AP2 domain transcription factor AP2-I (PF3D7_1007700) in Plasmodium falciparum

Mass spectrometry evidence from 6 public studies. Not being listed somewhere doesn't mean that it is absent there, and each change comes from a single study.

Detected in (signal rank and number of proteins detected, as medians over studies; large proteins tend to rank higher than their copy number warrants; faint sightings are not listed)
  gametocytes | no. 460 of 4300 (1 study)
  asexual blood stage (Plasmodium falciparum with Homo sapiens) | no. 630 of 5900 (1 study)
  cultured cells | no. 890 of 3800 (2 studies, 600 to 1200)
  cultured cells (Plasmodium falciparum with Homo sapiens) | no. 1200 of 2500 (1 study)

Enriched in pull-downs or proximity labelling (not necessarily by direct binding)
  PHD2-GFP pull-down vs control beads — GFP-trap pull-downs from nuclear extract of mixed-stage asexual Plasmodium falciparum 3D7 parasites — 4.5× (n=4)
  BDP1-GFP pull-down vs control beads — GFP-trap pull-downs from nuclear extract of mixed-stage asexual Plasmodium falciparum 3D7 parasites — 12× (n=4)
  PF3D7_0306100-GFP pull-down vs control beads — GFP-trap pull-downs from nuclear extract of mixed-stage asexual Plasmodium falciparum 3D7 parasites — 53× (n=4)
  PF3D7_1225200-GFP pull-down vs control beads — GFP-trap pull-downs from nuclear extract of mixed-stage asexual Plasmodium falciparum 3D7 parasites — 47× (n=4); this study has 3 more such comparisons
  PfAP2-P-3HA pull-down vs control pull-down — anti-HA immunoprecipitates from Plasmodium falciparum DiCre clone II3 parasites in human erythrocytes at 16 h post-invasion — 46× (n=3)